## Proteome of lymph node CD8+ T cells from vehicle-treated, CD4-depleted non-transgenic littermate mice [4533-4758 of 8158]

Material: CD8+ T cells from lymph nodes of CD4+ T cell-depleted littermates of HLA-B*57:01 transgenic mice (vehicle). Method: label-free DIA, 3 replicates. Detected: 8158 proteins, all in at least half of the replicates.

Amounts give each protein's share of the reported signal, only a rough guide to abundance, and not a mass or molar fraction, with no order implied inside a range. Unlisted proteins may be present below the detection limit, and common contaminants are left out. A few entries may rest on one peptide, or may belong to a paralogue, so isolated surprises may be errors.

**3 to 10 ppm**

| Gene | Description |
| --- | --- |
| Abcb8 | Mitochondrial potassium channel ATP-binding subunit |
| Aebp2 | Zinc finger protein AEBP2 |
| Akap1 | A-kinase anchor protein 1, mitochondrial |
| Akap10 | A-kinase anchor protein 10, mitochondrial |
| Alg8 | Dolichyl pyrophosphate Glc1Man9GlcNAc2 alpha-1,3-glucosyltransferase |
| Amer1 | APC membrane recruitment protein 1 |
| Ano6 | Anoctamin-6 |
| Anxa4 | Annexin A4 |
| Arfgap3 | ADP-ribosylation factor GTPase-activating protein 3 |
| Arhgap5 | Rho GTPase-activating protein 5 |
| Asf1b | Histone chaperone ASF1B |
| Atp13a4 | Probable cation-transporting ATPase 13A4 |
| Bcas3 | BCAS3 microtubule associated cell migration factor |
| Borcs8 | BLOC-1-related complex subunit 8 |
| Bpnt2 | Golgi-resident adenosine 3',5'-bisphosphate 3'-phosphatase |
| Brap | BRCA1-associated protein |
| Brd8 | Bromodomain-containing protein 8 |
| Brpf3 | Bromodomain and PHD finger-containing protein 3 |
| C3 | Complement C3 |
| Calhm6 | Calcium homeostasis modulator protein 6 |
| Capn15 | Calpain-15 |
| Ccdc71 | Coiled-coil domain-containing protein 71 |
| Cd38 | ADP-ribosyl cyclase/cyclic ADP-ribose hydrolase 1 |
| Cep95 | Centrosomal protein of 95 kDa |
| Ces1d | Carboxylesterase 1D |
| Chchd1 | Small ribosomal subunit protein mS37 |
| Chmp2b | Charged multivesicular body protein 2b |
| Clcn7 | H(+)/Cl(-) exchange transporter 7 |
| Clu | Clusterin |
| Cog1 | Conserved oligomeric Golgi complex subunit 1 |
| Coro2a | Coronin-2A |
| Cradd | Death domain-containing protein CRADD |
| Cyp2s1 | Cytochrome P450 2S1 |
| D17h6s53e | Uncharacterized protein C6orf47 homolog |
| Ddhd2 | Triacylglycerol hydrolase DDHD2 |
| Dhcr24 | Delta(24)-sterol reductase |
| Dnmt3a | DNA (cytosine-5)-methyltransferase 3A |
| Dph5 | Diphthine methyl ester synthase |
| Dpy19l1 | Protein C-mannosyl-transferase DPY19L1 |
| Ecd | Protein ecdysoneless homolog |
| Ehbp1l1 | EH domain-binding protein 1-like protein 1 |
| Eif2ak4 | eIF-2-alpha kinase GCN2 |
| Eif4ebp1 | Eukaryotic translation initiation factor 4E-binding protein 1 |
| Elf4 | ETS-related transcription factor Elf-4 |
| Elp4 | Elongator complex protein 4 |
| Emsy | BRCA2-interacting transcriptional repressor EMSY |
| Endov | Endonuclease V |
| Enpp4 | Bis(5'-adenosyl)-triphosphatase enpp4 |
| Epc1 | Enhancer of polycomb homolog 1 |
| Erg28 | Ergosterol biosynthetic protein 28 homolog |
| F8a1 | 40-kDa huntingtin-associated protein |
| Fam193a | Protein FAM193A |
| Fbxo28 | F-box only protein 28 |
| Fbxo3 | F-box only protein 3 |
| Fbxo45 | F-box/SPRY domain-containing protein 1 |
| Fbxo7 | F-box only protein 7 |
| Fntb | Protein farnesyltransferase subunit beta |
| Fpgt | Fucose-1-phosphate guanylyltransferase |
| Fry | Protein furry homolog |
| Fscn1 | Fascin |
| G6pc3 | Glucose-6-phosphatase 3 |
| Galnt4 | Polypeptide N-acetylgalactosaminyltransferase 4 |
| Gemin5 | Gem-associated protein 5 |
| Gga3 | ADP-ribosylation factor-binding protein GGA3 |
| Ggact | Gamma-glutamylaminecyclotransferase |
| Glmn | Glomulin |
| Golga2 | Golgin subfamily A member 2 |
| Hacd2 | Very-long-chain (3R)-3-hydroxyacyl-CoA dehydratase 2 |
| Haus3 | HAUS augmin-like complex subunit 3 |
| Haus8 | HAUS augmin-like complex subunit 8 |
| Hdac10 | Polyamine deacetylase HDAC10 |
| Hlcs | Biotin--protein ligase |
| Hook3 | Protein Hook homolog 3 |
| Idi1 | Isopentenyl-diphosphate Delta-isomerase 1 |
| Ighg1 | Ig gamma-1 chain C region secreted form |
| Ikzf5 | Zinc finger protein Pegasus |
| Il4r | Interleukin-4 receptor subunit alpha |
| Impa2 | Inositol monophosphatase 2 |
| Ints2 | Integrator complex subunit 2 |
| Itgb1bp1 | Integrin beta-1-binding protein 1 |
| Itprid2 | Protein ITPRID2 |
| Jmjd7 | Bifunctional peptidase and (3S)-lysyl hydroxylase Jmjd7 |
| Kat5 | Histone acetyltransferase KAT5 |
| Kbtbd2 | Kelch repeat and BTB domain-containing protein 2 |
| Kdm3a | Lysine-specific demethylase 3A |
| Kgd4 | Alpha-ketoglutarate dehydrogenase component 4 |
| Kif14 | Kinesin-like protein KIF14 |
| Klc2 | Kinesin light chain 2 |
| Kmt2e | Inactive histone-lysine N-methyltransferase 2E |
| Lancl2 | LanC-like protein 2 |
| Ldlrap1 | Low density lipoprotein receptor adapter protein 1 |
| Leg1 | Protein LEG1 homolog |
| Leng1 | Leukocyte receptor cluster member 1 homolog |
| Lgals3 | Galectin-3 |
| Lin9 | Protein lin-9 homolog |
| Lnpk | Endoplasmic reticulum junction formation protein lunapark |
| Lnx2 | Ligand of Numb protein X 2 |
| Lrrc57 | Leucine-rich repeat-containing protein 57 |
| Map3k4 | Mitogen-activated protein kinase kinase kinase 4 |
| Marcksl1 | MARCKS-related protein |
| Mast3 | Microtubule-associated serine/threonine-protein kinase 3 |
| Mbtd1 | MBT domain-containing protein 1 |
| Med10 | Mediator of RNA polymerase II transcription subunit 10 |
| Med28 | Mediator of RNA polymerase II transcription subunit 28 |
| Metap1d | Methionine aminopeptidase 1D, mitochondrial |
| Mettl9 | Protein-L-histidine N-pros-methyltransferase |
| Mgat2 | Alpha-1,6-mannosyl-glycoprotein 2-beta-N-acetylglucosaminyltransferase |
| Micos13 | MICOS complex subunit MIC13 |
| Mlst8 | Target of rapamycin complex subunit LST8 |
| Mpg | DNA-3-methyladenine glycosylase |
| Mrpl48 | Large ribosomal subunit protein mL48 |
| Mterf3 | Transcription termination factor 3, mitochondrial |
| Mtg1 | Mitochondrial ribosome-associated GTPase 1 |
| Mtnd5 | NADH-ubiquinone oxidoreductase chain 5 |
| Mzt1 | Mitotic-spindle organizing protein 1 |
| Naa16 | N-alpha-acetyltransferase 16, NatA auxiliary subunit |
| Nab1 | NGFI-A-binding protein 1 |
| Nagpa | N-acetylglucosamine-1-phosphodiester alpha-N-acetylglucosaminidase |
| Ncdn | Neurochondrin |
| Ncf4 | Neutrophil cytosol factor 4 |
| Ndufaf5 | Arginine-hydroxylase NDUFAF5, mitochondrial |
| Necap1 | Adaptin ear-binding coat-associated protein 1 |
| Nptn | Neuroplastin |
| Nsdhl | Sterol-4-alpha-carboxylate 3-dehydrogenase, decarboxylating |
| Nsun6 | tRNA (cytosine(72)-C(5))-methyltransferase NSUN6 |
| Ntmt1 | N-terminal Xaa-Pro-Lys N-methyltransferase 1 |
| Obi1 | ORC ubiquitin ligase 1 |
| Orc3 | Origin recognition complex subunit 3 |
| Otud6b | Deubiquitinase OTUD6B |
| Paip2b | Polyadenylate-binding protein-interacting protein 2B |
| Pctp | Phosphatidylcholine transfer protein |
| Pdcd2 | Programmed cell death protein 2 |
| Pecam1 | Platelet endothelial cell adhesion molecule |
| Pik3cg | Phosphatidylinositol 4,5-bisphosphate 3-kinase catalytic subunit gamma isoform |
| Pip4p1 | Type 1 phosphatidylinositol 4,5-bisphosphate 4-phosphatase |
| Plekha1 | Pleckstrin homology domain-containing family A member 1 |
| Pms2 | Mismatch repair endonuclease PMS2 |
| Poc1a | POC1 centriolar protein homolog A |
| Pola1 | DNA polymerase alpha catalytic subunit |
| Polr2d | DNA-directed RNA polymerase II subunit RPB4 |
| Pou2f1 | POU domain, class 2, transcription factor 1 |
| Ppm1d | Protein phosphatase 1D |
| Prkx | cAMP-dependent protein kinase catalytic subunit PRKX |
| Prodh | Proline dehydrogenase 1, mitochondrial |
| Prr12 | Proline-rich protein 12 |
| Psph | Phosphoserine phosphatase |
| Ptcd1 | Pentatricopeptide repeat-containing protein 1, mitochondrial |
| Pxn | Paxillin |
| Q8VCE4 | Uncharacterized protein C9orf40 homolog |
| Rac2 | Ras-related C3 botulinum toxin substrate 2 |
| Rad9a | Cell cycle checkpoint control protein RAD9A |
| Rbm38 | RNA-binding protein 38 |
| Rbp4 | Retinol-binding protein 4 |
| Relb | Transcription factor RelB |
| Rgs19 | Regulator of G-protein signaling 19 |
| Rps28 | Small ribosomal subunit protein eS28 |
| Rrm2b | Ribonucleoside-diphosphate reductase subunit M2 B |
| Rusf1 | RUS family member 1 |
| Samd9l | Sterile alpha motif domain-containing protein 9-like |
| Saysd1 | SAYSvFN domain-containing protein 1 |
| Scyl2 | SCY1-like protein 2 |
| Setd1b | Histone-lysine N-methyltransferase SETD1B |
| Setdb1 | Histone-lysine N-methyltransferase SETDB1 |
| Sh3glb1 | Endophilin-B1 |
| Slc30a1 | Proton-coupled zinc antiporter SLC30A1 |
| Smg6 | Telomerase-binding protein EST1A |
| Smyd3 | Histone-lysine N-methyltransferase SMYD3 |
| Snx14 | Sorting nexin-14 |
| Spen | Msx2-interacting protein |
| Spg11 | Spatacsin |
| Spryd4 | SPRY domain-containing protein 4 |
| Spty2d1 | Protein SPT2 homolog |
| Sra1 | Steroid receptor RNA activator 1 |
| Ssh2 | Protein phosphatase Slingshot homolog 2 |
| Stam | Signal transducing adapter molecule 1 |
| Stam2 | Signal transducing adapter molecule 2 |
| Stx18 | Syntaxin-18 |
| Stx2 | Syntaxin-2 |
| Supt7l | STAGA complex 65 subunit gamma |
| Synrg | Synergin gamma |
| Tbce | Tubulin-specific chaperone E |
| Tdrd3 | Tudor domain-containing protein 3 |
| Terf1 | Telomeric repeat-binding factor 1 |
| Terf2ip | Telomeric repeat-binding factor 2-interacting protein 1 |
| Tfb2m | Dimethyladenosine transferase 2, mitochondrial |
| Thoc7 | THO complex subunit 7 homolog |
| Timeless | Protein timeless homolog |
| Timm8a1 | Mitochondrial import inner membrane translocase subunit Tim8 A |
| Tmed3 | Transmembrane emp24 domain-containing protein 3 |
| Tmem123 | Porimin |
| Tmem63a | Mechanosensitive cation channel TMEM63A |
| Tmem71 | Transmembrane protein 71 |
| Tnk2 | Activated CDC42 kinase 1 |
| Tnrc6c | Trinucleotide repeat-containing gene 6C protein |
| Trappc13 | Trafficking protein particle complex subunit 13 |
| Trim25 | E3 ubiquitin/ISG15 ligase TRIM25 |
| Trim26 | Tripartite motif-containing protein 26 |
| Trip13 | Pachytene checkpoint protein 2 homolog |
| Trit1 | tRNA dimethylallyltransferase |
| Tsc1 | Hamartin |
| Ttc7a | Tetratricopeptide repeat protein 7A |
| Ttc9c | Tetratricopeptide repeat protein 9C |
| Tubgcp6 | Gamma-tubulin complex component 6 |
| Txndc15 | Thioredoxin domain-containing protein 15 |
| Txnl4b | Thioredoxin-like protein 4B |
| Ube2f | NEDD8-conjugating enzyme UBE2F |
| Ubn2 | Ubinuclein-2 |
| Uhrf1 | E3 ubiquitin-protein ligase UHRF1 |
| Uimc1 | BRCA1-A complex subunit RAP80 |
| Uqcr11 | Cytochrome b-c1 complex subunit 10 |
| Usp30 | Ubiquitin carboxyl-terminal hydrolase 30 |
| Usp36 | Ubiquitin carboxyl-terminal hydrolase 36 |
| Uvrag | UV radiation resistance-associated protein |
| Uvssa | UV-stimulated scaffold protein A |
| Wbp4 | WW domain-binding protein 4 |
| Wdhd1 | WD repeat and HMG-box DNA-binding protein 1 |
| Wdr73 | Integrator complex assembly factor WDR73 |
| Wwox | WW domain-containing oxidoreductase |
| Xpa | DNA repair protein complementing XP-A cells homolog |
| Xpo4 | Exportin-4 |
| Ythdf3 | YTH domain-containing family protein 3 |
| Zbtb1 | Zinc finger and BTB domain-containing protein 1 |
| Zbtb44 | Zinc finger and BTB domain-containing protein 44 |
| Zfp91 | E3 ubiquitin-protein ligase ZFP91 |
| Zgrf1 | 5'-3' DNA helicase ZGRF1 |
| Zmym4 | Zinc finger MYM-type protein 4 |